Title: Cricetulus griseus I79_010920 Spectrin beta chain, brain 1

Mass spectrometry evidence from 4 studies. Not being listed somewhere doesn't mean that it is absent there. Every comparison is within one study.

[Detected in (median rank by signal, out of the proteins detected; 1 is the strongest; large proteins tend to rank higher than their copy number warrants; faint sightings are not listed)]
  CHO-K1GS cells; #190 of 4700 (1 study)
  CHO-K1 cells; #630 of 4400 (3 studies, 250 to 790)

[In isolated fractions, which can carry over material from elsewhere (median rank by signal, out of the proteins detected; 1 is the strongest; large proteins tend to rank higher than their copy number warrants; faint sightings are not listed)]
  CHO cells, subcellular fractions pooled; #570 of 4600 (1 study)

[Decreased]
  non-antibody-producing CHO-K1GS cells grown in shake-flask culture; stationary phase (168 h) vs exponential growth phase (96 h): 1.5× (n=4)